Oryza sativa GDCSH, Glycine cleavage system H protein, mitochondrial

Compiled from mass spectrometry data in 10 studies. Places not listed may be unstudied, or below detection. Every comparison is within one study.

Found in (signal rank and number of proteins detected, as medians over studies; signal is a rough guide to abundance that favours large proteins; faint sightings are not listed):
- seedling | no. 100 of 4200 (1 study)
- leaf | no. 110 of 4500 (8 studies, middle half 65 to 1000)
- leaf (Oryza sativa with Magnaporthe oryzae) | no. 85 of 2300 (1 study)
- leaf (Oryza sativa with Schizotetranychus oryzae) | no. 44 of 510 (1 study)
- shoot (Oryza sativa with Rhizoctonia solani) | no. 290 of 4300 (1 study)
- shoot | no. 310 of 4300 (1 study)